DnaJ heat shock protein family (Hsp40) member B1 (DNAJB1) in Equus caballus [A0A9L0R2C2]

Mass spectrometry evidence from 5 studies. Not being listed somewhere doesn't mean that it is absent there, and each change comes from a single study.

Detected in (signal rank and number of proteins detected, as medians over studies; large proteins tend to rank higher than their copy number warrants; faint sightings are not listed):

• uterine fluid [no. 170 of 360 (1 study)]
• articular cartilage [no. 730 of 3000 (1 study)]
• superficial digital flexor tendon [no. 1000 of 4600 (1 study)]
• common digital extensor tendon [no. 1100 of 3800 (1 study)]
• deep digital flexor tendon [no. 1200 of 3900 (1 study)]
• myofibroblasts [no. 1100 of 3200 (1 study)]
• right atrium [no. 3000 of 4800 (1 study)]
• left atrium [no. 3000 of 4500 (1 study)]
• right ventricle [no. 3200 of 4600 (1 study)]